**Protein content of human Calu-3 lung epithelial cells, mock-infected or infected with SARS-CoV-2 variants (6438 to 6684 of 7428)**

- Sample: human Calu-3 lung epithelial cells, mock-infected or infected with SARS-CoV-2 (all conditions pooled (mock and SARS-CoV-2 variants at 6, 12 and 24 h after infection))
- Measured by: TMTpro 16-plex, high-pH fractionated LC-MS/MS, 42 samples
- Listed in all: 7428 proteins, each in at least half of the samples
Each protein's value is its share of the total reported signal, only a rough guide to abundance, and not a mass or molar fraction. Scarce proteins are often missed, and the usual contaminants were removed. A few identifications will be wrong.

| rank | gene | accession | matched species | share (ppm) | found in |
| --- | --- | --- | --- | --- | --- |
| 6438 | ABI2 | Q9NYB9 | Homo sapiens | 7.7 | 42/42 |
| 6439 | NDUFB8 | O95169 | Homo sapiens | 7.7 | 42/42 |
| 6440 | FEZ2 | Q9UHY8 | Homo sapiens | 7.7 | 42/42 |
| 6441 | ELAC1 | Q9H777 | Homo sapiens | 7.7 | 42/42 |
| 6442 | PI4K2B | Q8TCG2 | Homo sapiens | 7.7 | 42/42 |
| 6443 | CD58 | P19256 | Homo sapiens | 7.7 | 42/42 |
| 6444 | C1orf43 | Q9BWL3 | Homo sapiens | 7.7 | 42/42 |
| 6445 | KLHDC7A | Q5VTJ3 | Homo sapiens | 7.7 | 42/42 |
| 6446 | LCOR | Q96JN0 | Homo sapiens | 7.7 | 42/42 |
| 6447 | PACS2 | Q86VP3 | Homo sapiens | 7.7 | 42/42 |
| 6448 | FRMD8 | Q9BZ67 | Homo sapiens | 7.7 | 42/42 |
| 6449 | SLC25A40 | Q8TBP6 | Homo sapiens | 7.7 | 28/42 |
| 6450 | MLXIP | Q9HAP2 | Homo sapiens | 7.6 | 42/42 |
| 6451 | VEZF1 | Q14119 | Homo sapiens | 7.6 | 42/42 |
| 6452 | EAF1 | Q96JC9 | Homo sapiens | 7.6 | 28/42 |
| 6453 | STARD13 | Q9Y3M8 | Homo sapiens | 7.6 | 42/42 |
| 6454 | DEF8 | Q6ZN54 | Homo sapiens | 7.6 | 42/42 |
| 6455 | GDPGP1 | Q6ZNW5 | Homo sapiens | 7.6 | 42/42 |
| 6456 | AGO3 | Q9H9G7 | Homo sapiens | 7.6 | 42/42 |
| 6457 | KBTBD11 | O94819 | Homo sapiens | 7.6 | 42/42 |
| 6458 | PDCL | Q13371 | Homo sapiens | 7.6 | 42/42 |
| 6459 | SLC15A4 | Q8N697 | Homo sapiens | 7.5 | 42/42 |
| 6460 | PGBD5 | Q8N414 | Homo sapiens | 7.5 | 42/42 |
| 6461 | YIPF1 | Q9Y548 | Homo sapiens | 7.5 | 42/42 |
| 6462 | WDFY3 | Q8IZQ1 | Homo sapiens | 7.5 | 42/42 |
| 6463 | ADAM28 | Q9UKQ2 | Homo sapiens | 7.5 | 42/42 |
| 6464 | PLXNB1 | O43157 | Homo sapiens | 7.5 | 42/42 |
| 6465 | CTDSPL2 | Q05D32 | Homo sapiens | 7.5 | 28/42 |
| 6466 | RWDD2B | P57060 | Homo sapiens | 7.5 | 42/42 |
| 6467 | PLCB4 | Q15147 | Homo sapiens | 7.5 | 42/42 |
| 6468 | RAB11FIP4 | Q86YS3 | Homo sapiens | 7.5 | 42/42 |
| 6469 | ARAP2 | Q8WZ64 | Homo sapiens | 7.5 | 42/42 |
| 6470 | R3HDM1 | Q15032 | Homo sapiens | 7.5 | 42/42 |
| 6471 | MYO5A | Q9Y4I1 | Homo sapiens | 7.5 | 42/42 |
| 6472 | ARHGAP44 | Q17R89 | Homo sapiens | 7.5 | 28/42 |
| 6473 | LCA5 | Q86VQ0 | Homo sapiens | 7.5 | 28/42 |
| 6474 | ONECUT2 | O95948 | Homo sapiens | 7.4 | 42/42 |
| 6475 | HMGXB4 | Q9UGU5 | Homo sapiens | 7.4 | 42/42 |
| 6476 | TMEM208 | Q9BTX3 | Homo sapiens | 7.4 | 42/42 |
| 6477 | TMEM161A | Q9NX61 | Homo sapiens | 7.4 | 42/42 |
| 6478 | SLC25A30 | Q5SVS4 | Homo sapiens | 7.4 | 42/42 |
| 6479 | BRMS1L | Q5PSV4 | Homo sapiens | 7.4 | 42/42 |
| 6480 | TMC1 | Q8TDI8 | Homo sapiens | 7.4 | 28/42 |
| 6481 | PDF | Q9HBH1 | Homo sapiens | 7.3 | 42/42 |
| 6482 | SFXN4 | Q6P4A7 | Homo sapiens | 7.3 | 42/42 |
| 6483 | PRKD1 | Q15139 | Homo sapiens | 7.3 | 42/42 |
| 6484 | NOL12 | Q9UGY1 | Homo sapiens | 7.3 | 28/42 |
| 6485 | RANGRF | Q9HD47 | Homo sapiens | 7.3 | 42/42 |
| 6486 | IMUP | Q9GZP8 | Homo sapiens | 7.3 | 42/42 |
| 6487 | GPR39 | O43194 | Homo sapiens | 7.3 | 42/42 |
| 6488 | HYCC2 | Q8IXS8 | Homo sapiens | 7.3 | 42/42 |
| 6489 | SERINC1 | Q9NRX5 | Homo sapiens | 7.3 | 42/42 |
| 6490 | TK2 | O00142 | Homo sapiens | 7.3 | 42/42 |
| 6491 | GFOD1 | Q9NXC2 | Homo sapiens | 7.3 | 42/42 |
| 6492 | ASB9 | Q96DX5 | Homo sapiens | 7.3 | 42/42 |
| 6493 | NUFIP1 | Q9UHK0 | Homo sapiens | 7.2 | 42/42 |
| 6494 | TSC22D1 | Q15714 | Homo sapiens | 7.2 | 28/42 |
| 6495 | FRA10AC1 | Q70Z53 | Homo sapiens | 7.2 | 42/42 |
| 6496 | MITF | O75030 | Homo sapiens | 7.2 | 42/42 |
| 6497 | ABHD17B | Q5VST6 | Homo sapiens | 7.2 | 42/42 |
| 6498 | PLEKHA8 | Q96JA3 | Homo sapiens | 7.2 | 42/42 |
| 6499 | NSUN6 | Q8TEA1 | Homo sapiens | 7.2 | 42/42 |
| 6500 | RAB6D | Q53S08 | Homo sapiens | 7.2 | 42/42 |
| 6501 | LDLRAP1 | Q5SW96 | Homo sapiens | 7.2 | 42/42 |
| 6502 | ZNF316 | A6NFI3 | Homo sapiens | 7.2 | 42/42 |
| 6503 | FBXL12 | Q9NXK8 | Homo sapiens | 7.2 | 42/42 |
| 6504 | SENP7 | Q9BQF6 | Homo sapiens | 7.2 | 42/42 |
| 6505 | PRKAG2 | Q9UGJ0 | Homo sapiens | 7.1 | 42/42 |
| 6506 | KDM4B | O94953 | Homo sapiens | 7.1 | 42/42 |
| 6507 | BNIP3L | O60238 | Homo sapiens | 7.1 | 42/42 |
| 6508 | USP12 | O75317 | Homo sapiens | 7.1 | 42/42 |
| 6509 | RHBDD2 | Q6NTF9 | Homo sapiens | 7.1 | 42/42 |
| 6510 | FKBP11 | Q9NYL4 | Homo sapiens | 7.1 | 28/42 |
| 6511 | TIMM29 | Q9BSF4 | Homo sapiens | 7.1 | 42/42 |
| 6512 | GON4L | Q3T8J9 | Homo sapiens | 7.1 | 42/42 |
| 6513 | TTL | Q8NG68 | Homo sapiens | 7.1 | 28/42 |
| 6514 | GNPTAB | Q3T906 | Homo sapiens | 7.1 | 42/42 |
| 6515 | INPP5B | P32019 | Homo sapiens | 7.1 | 28/42 |
| 6516 | TMEM238 | C9JI98 | Homo sapiens | 7 | 42/42 |
| 6517 | ORAI1 | Q96D31 | Homo sapiens | 7 | 28/42 |
| 6518 | NEK4 | P51957 | Homo sapiens | 7 | 42/42 |
| 6519 | FBXO11 | Q86XK2 | Homo sapiens | 7 | 42/42 |
| 6520 | LMBRD1 | Q9NUN5 | Homo sapiens | 7 | 42/42 |
| 6521 | PLCD1 | P51178 | Homo sapiens | 7 | 42/42 |
| 6522 | CUEDC1 | Q9NWM3 | Homo sapiens | 7 | 42/42 |
| 6523 | LYSMD2 | Q8IV50 | Homo sapiens | 7 | 28/42 |
| 6524 | TANGO2 | Q6ICL3 | Homo sapiens | 7 | 42/42 |
| 6525 | RASGRF2 | O14827 | Homo sapiens | 7 | 42/42 |
| 6526 | RPS29 | P62273 | Homo sapiens | 7 | 42/42 |
| 6527 | TLK1 | Q9UKI8 | Homo sapiens | 7 | 42/42 |
| 6528 | SH2D3A | Q9BRG2 | Homo sapiens | 6.9 | 42/42 |
| 6529 | TYSND1 | Q2T9J0 | Homo sapiens | 6.9 | 42/42 |
| 6530 | H3-7 | Q5TEC6 | Homo sapiens | 6.9 | 42/42 |
| 6531 | CHKB | Q9Y259 | Homo sapiens | 6.9 | 42/42 |
| 6532 | RPL26L1 | Q9UNX3 | Homo sapiens | 6.9 | 28/42 |
| 6533 | PITPNM3 | Q9BZ71 | Homo sapiens | 6.9 | 42/42 |
| 6534 | MAP3K21 | Q5TCX8 | Homo sapiens | 6.9 | 42/42 |
| 6535 | L3MBTL2 | Q969R5 | Homo sapiens | 6.9 | 28/42 |
| 6536 | ATPAF2 | Q8N5M1 | Homo sapiens | 6.9 | 42/42 |
| 6537 | ZSWIM9 | Q86XI8 | Homo sapiens | 6.9 | 42/42 |
| 6538 | FBLN1 | P23142 | Homo sapiens | 6.9 | 42/42 |
| 6539 | SPNS1 | Q9H2V7 | Homo sapiens | 6.9 | 42/42 |
| 6540 | MAP9 | Q49MG5 | Homo sapiens | 6.8 | 42/42 |
| 6541 | NAT14 | Q8WUY8 | Homo sapiens | 6.8 | 42/42 |
| 6542 | PTPN3 | P26045 | Homo sapiens | 6.8 | 42/42 |
| 6543 | GATAD1 | Q8WUU5 | Homo sapiens | 6.8 | 42/42 |
| 6544 | IFRD2 | Q12894 | Homo sapiens | 6.8 | 42/42 |
| 6545 | SENP1 | Q9P0U3 | Homo sapiens | 6.8 | 42/42 |
| 6546 | CARD6 | Q9BX69 | Homo sapiens | 6.8 | 42/42 |
| 6547 | FAM83F | Q8NEG4 | Homo sapiens | 6.8 | 42/42 |
| 6548 | NCCRP1 | Q6ZVX7 | Homo sapiens | 6.8 | 28/42 |
| 6549 | PTDSS2 | Q9BVG9 | Homo sapiens | 6.8 | 42/42 |
| 6550 | PEAK1 | Q9H792 | Homo sapiens | 6.8 | 42/42 |
| 6551 | ARHGAP23 | Q9P227 | Homo sapiens | 6.8 | 42/42 |
| 6552 | USP22 | Q9UPT9 | Homo sapiens | 6.8 | 42/42 |
| 6553 | RECQL4 | O94761 | Homo sapiens | 6.8 | 42/42 |
| 6554 | DBNDD1 | Q9H9R9 | Homo sapiens | 6.8 | 42/42 |
| 6555 | CCND3 | P30281 | Homo sapiens | 6.8 | 28/42 |
| 6556 | RNF10 | Q8N5U6 | Homo sapiens | 6.7 | 42/42 |
| 6557 | SGSH | P51688 | Homo sapiens | 6.7 | 28/42 |
| 6558 | TRMT2B | Q96GJ1 | Homo sapiens | 6.7 | 42/42 |
| 6559 | TRAF3IP2 | O43734 | Homo sapiens | 6.7 | 42/42 |
| 6560 | HYCC1 | Q9BYI3 | Homo sapiens | 6.7 | 42/42 |
| 6561 | TSPAN6 | O43657 | Homo sapiens | 6.7 | 42/42 |
| 6562 | USP32 | Q8NFA0 | Homo sapiens | 6.7 | 42/42 |
| 6563 | AGFG2 | O95081 | Homo sapiens | 6.7 | 42/42 |
| 6564 | POLK | Q9UBT6 | Homo sapiens | 6.7 | 42/42 |
| 6565 | CLUAP1 | Q96AJ1 | Homo sapiens | 6.7 | 42/42 |
| 6566 | ADSS1 | Q8N142 | Homo sapiens | 6.7 | 42/42 |
| 6567 | MFSD6 | Q6ZSS7 | Homo sapiens | 6.7 | 42/42 |
| 6568 | PSD3 | Q9NYI0 | Homo sapiens | 6.6 | 42/42 |
| 6569 | MID1IP1 | Q9NPA3 | Homo sapiens | 6.6 | 28/42 |
| 6570 | TMEM38B | Q9NVV0 | Homo sapiens | 6.6 | 42/42 |
| 6571 | SLBP | Q14493 | Homo sapiens | 6.6 | 28/42 |
| 6572 | TFCP2L1 | Q9NZI6 | Homo sapiens | 6.6 | 28/42 |
| 6573 | MTRF1 | O75570 | Homo sapiens | 6.6 | 42/42 |
| 6574 | ADAT1 | Q9BUB4 | Homo sapiens | 6.6 | 42/42 |
| 6575 | SLC7A6OS | Q96CW6 | Homo sapiens | 6.6 | 42/42 |
| 6576 | IL13RA1 | P78552 | Homo sapiens | 6.6 | 28/42 |
| 6577 | STK17B | O94768 | Homo sapiens | 6.6 | 42/42 |
| 6578 | CRTC2 | Q53ET0 | Homo sapiens | 6.6 | 42/42 |
| 6579 | NSUN3 | Q9H649 | Homo sapiens | 6.6 | 42/42 |
| 6580 | LIN9 | Q5TKA1 | Homo sapiens | 6.6 | 42/42 |
| 6581 | PIP5K1C | O60331 | Homo sapiens | 6.6 | 42/42 |
| 6582 | UBE3B | Q7Z3V4 | Homo sapiens | 6.5 | 42/42 |
| 6583 | ING1 | Q9UK53 | Homo sapiens | 6.5 | 42/42 |
| 6584 | STS | P08842 | Homo sapiens | 6.5 | 42/42 |
| 6585 | TECPR1 | Q7Z6L1 | Homo sapiens | 6.5 | 42/42 |
| 6586 | GSTT2B | P0CG30 | Homo sapiens | 6.5 | 42/42 |
| 6587 | USB1 | Q9BQ65 | Homo sapiens | 6.5 | 42/42 |
| 6588 | EPHA1 | P21709 | Homo sapiens | 6.5 | 28/42 |
| 6589 | SELENOH | Q8IZQ5 | Homo sapiens | 6.5 | 42/42 |
| 6590 | SIRT3 | Q9NTG7 | Homo sapiens | 6.5 | 42/42 |
| 6591 | BUB1B | O60566 | Homo sapiens | 6.5 | 28/42 |
| 6592 | SNX30 | Q5VWJ9 | Homo sapiens | 6.5 | 42/42 |
| 6593 | FLVCR1 | Q9Y5Y0 | Homo sapiens | 6.5 | 28/42 |
| 6594 | MFAP3 | P55082 | Homo sapiens | 6.5 | 42/42 |
| 6595 | LYRM1 | O43325 | Homo sapiens | 6.5 | 42/42 |
| 6596 | UNG | P13051 | Homo sapiens | 6.5 | 42/42 |
| 6597 | NRBP2 | Q9NSY0 | Homo sapiens | 6.4 | 42/42 |
| 6598 | DOLPP1 | Q86YN1 | Homo sapiens | 6.4 | 42/42 |
| 6599 | UBL7 | Q96S82 | Homo sapiens | 6.4 | 42/42 |
| 6600 | ARL6 | Q9H0F7 | Homo sapiens | 6.4 | 42/42 |
| 6601 | PRKAR1B | P31321 | Homo sapiens | 6.4 | 42/42 |
| 6602 | SLC7A6 | Q92536 | Homo sapiens | 6.4 | 42/42 |
| 6603 | MIA | Q16674 | Homo sapiens | 6.4 | 42/42 |
| 6604 | ZCCHC2 | Q9C0B9 | Homo sapiens | 6.4 | 42/42 |
| 6605 | KIAA0513 | O60268 | Homo sapiens | 6.4 | 42/42 |
| 6606 | CDK18 | Q07002 | Homo sapiens | 6.4 | 42/42 |
| 6607 | LIG4 | P49917 | Homo sapiens | 6.4 | 42/42 |
| 6608 | IQSEC2 | Q5JU85 | Homo sapiens | 6.4 | 42/42 |
| 6609 | CENPQ | Q7L2Z9 | Homo sapiens | 6.3 | 42/42 |
| 6610 | BORCS6 | Q96GS4 | Homo sapiens | 6.3 | 42/42 |
| 6611 | GSE1 | Q14687 | Homo sapiens | 6.3 | 42/42 |
| 6612 | TSC1 | Q92574 | Homo sapiens | 6.3 | 42/42 |
| 6613 | TMCO3 | Q6UWJ1 | Homo sapiens | 6.3 | 28/42 |
| 6614 | MAP3K5 | Q99683 | Homo sapiens | 6.3 | 28/42 |
| 6615 | GPATCH2 | Q9NW75 | Homo sapiens | 6.3 | 42/42 |
| 6616 | GORAB | Q5T7V8 | Homo sapiens | 6.3 | 28/42 |
| 6617 | MYO9A | B2RTY4 | Homo sapiens | 6.3 | 42/42 |
| 6618 | SLC35F6 | Q8N357 | Homo sapiens | 6.3 | 42/42 |
| 6619 | PMF1 | Q6P1K2 | Homo sapiens | 6.3 | 42/42 |
| 6620 | COX18 | Q8N8Q8 | Homo sapiens | 6.3 | 42/42 |
| 6621 | MFSD3 | Q96ES6 | Homo sapiens | 6.3 | 42/42 |
| 6622 | TRAPPC6A | O75865 | Homo sapiens | 6.3 | 42/42 |
| 6623 | PTPRA | P18433 | Homo sapiens | 6.3 | 42/42 |
| 6624 | CBX4 | O00257 | Homo sapiens | 6.3 | 42/42 |
| 6625 | CDK11A | Q9UQ88 | Homo sapiens | 6.2 | 28/42 |
| 6626 | 8 | P0DTC8 | Severe acute respiratory syndrome coronavirus 2 | 6.2 | 42/42 |
| 6627 | NCOA2 | Q15596 | Homo sapiens | 6.2 | 42/42 |
| 6628 | ANKRD13A | Q8IZ07 | Homo sapiens | 6.2 | 42/42 |
| 6629 | RABEPK | Q7Z6M1 | Homo sapiens | 6.2 | 42/42 |
| 6630 | AMN1 | Q8IY45 | Homo sapiens | 6.2 | 42/42 |
| 6631 | VWA1 | Q6PCB0 | Homo sapiens | 6.2 | 42/42 |
| 6632 | BCL7B | Q9BQE9 | Homo sapiens | 6.2 | 28/42 |
| 6633 | INO80C | Q6PI98 | Homo sapiens | 6.2 | 42/42 |
| 6634 | MED10 | Q9BTT4 | Homo sapiens | 6.2 | 42/42 |
| 6635 | UQCC4 | Q4G0I0 | Homo sapiens | 6.2 | 42/42 |
| 6636 | MAGED4 | Q96JG8 | Homo sapiens | 6.2 | 42/42 |
| 6637 | PPP3CC | P48454 | Homo sapiens | 6.2 | 42/42 |
| 6638 | BRWD3 | Q6RI45 | Homo sapiens | 6.2 | 42/42 |
| 6639 | FKRP | Q9H9S5 | Homo sapiens | 6.2 | 42/42 |
| 6640 | EPHA3 | P29320 | Homo sapiens | 6.2 | 42/42 |
| 6641 | MYOM1 | P52179 | Homo sapiens | 6.2 | 42/42 |
| 6642 | STXBP1 | P61764 | Homo sapiens | 6.2 | 42/42 |
| 6643 | CCNDBP1 | O95273 | Homo sapiens | 6.1 | 42/42 |
| 6644 | BHLHE40 | O14503 | Homo sapiens | 6.1 | 28/42 |
| 6645 | DUSP11 | O75319 | Homo sapiens | 6.1 | 42/42 |
| 6646 | RAPGEF2 | Q9Y4G8 | Homo sapiens | 6.1 | 42/42 |
| 6647 | CEP76 | Q8TAP6 | Homo sapiens | 6.1 | 42/42 |
| 6648 | EIF4E3 | Q8N5X7 | Homo sapiens | 6.1 | 42/42 |
| 6649 | EYA4 | O95677 | Homo sapiens | 6.1 | 42/42 |
| 6650 | ZNF654 | Q8IZM8 | Homo sapiens | 6.1 | 28/42 |
| 6651 | SP2 | Q02086 | Homo sapiens | 6.1 | 42/42 |
| 6652 | ASNSD1 | Q9NWL6 | Homo sapiens | 6.1 | 42/42 |
| 6653 | ZHX1 | Q9UKY1 | Homo sapiens | 6.1 | 28/42 |
| 6654 | MAST2 | Q6P0Q8 | Homo sapiens | 6.1 | 42/42 |
| 6655 | GPBP1 | Q86WP2 | Homo sapiens | 6.1 | 42/42 |
| 6656 | ATG4A | Q8WYN0 | Homo sapiens | 6.1 | 42/42 |
| 6657 | CYLD | Q9NQC7 | Homo sapiens | 6.1 | 28/42 |
| 6658 | TEX30 | Q5JUR7 | Homo sapiens | 6.1 | 42/42 |
| 6659 | TEX2 | Q8IWB9 | Homo sapiens | 6 | 42/42 |
| 6660 | BICRA | Q9NZM4 | Homo sapiens | 6 | 28/42 |
| 6661 | URM1 | Q9BTM9 | Homo sapiens | 6 | 42/42 |
| 6662 | BAZ2B | Q9UIF8 | Homo sapiens | 6 | 42/42 |
| 6663 | TOP3A | Q13472 | Homo sapiens | 6 | 42/42 |
| 6664 | GTF2H5 | Q6ZYL4 | Homo sapiens | 6 | 42/42 |
| 6665 | LRP1 | Q07954 | Homo sapiens | 6 | 42/42 |
| 6666 | NDUFAF5 | Q5TEU4 | Homo sapiens | 6 | 42/42 |
| 6667 | GPR180 | Q86V85 | Homo sapiens | 6 | 28/42 |
| 6668 | TRIM44 | Q96DX7 | Homo sapiens | 6 | 28/42 |
| 6669 | PHF1 | O43189 | Homo sapiens | 6 | 42/42 |
| 6670 | ZDHHC21 | Q8IVQ6 | Homo sapiens | 5.9 | 42/42 |
| 6671 | SLC29A2 | Q14542 | Homo sapiens | 5.9 | 28/42 |
| 6672 | MIEF1 | Q9NQG6 | Homo sapiens | 5.9 | 42/42 |
| 6673 | TMEM120A | Q9BXJ8 | Homo sapiens | 5.9 | 42/42 |
| 6674 | KEAP1 | Q14145 | Homo sapiens | 5.9 | 28/42 |
| 6675 | ZBED1 | O96006 | Homo sapiens | 5.9 | 42/42 |
| 6676 | ZC3H12A | Q5D1E8 | Homo sapiens | 5.9 | 42/42 |
| 6677 | RNF41 | Q9H4P4 | Homo sapiens | 5.9 | 28/42 |
| 6678 | UBTD1 | Q9HAC8 | Homo sapiens | 5.9 | 28/42 |
| 6679 | STRADA | Q7RTN6 | Homo sapiens | 5.9 | 28/42 |
| 6680 | TRMT13 | Q9NUP7 | Homo sapiens | 5.9 | 28/42 |
| 6681 | ALG14 | Q96F25 | Homo sapiens | 5.9 | 42/42 |
| 6682 | CTSE | P14091 | Homo sapiens | 5.9 | 42/42 |
| 6683 | FBH1 | Q8NFZ0 | Homo sapiens | 5.9 | 42/42 |
| 6684 | TNFRSF10B | O14763 | Homo sapiens | 5.9 | 28/42 |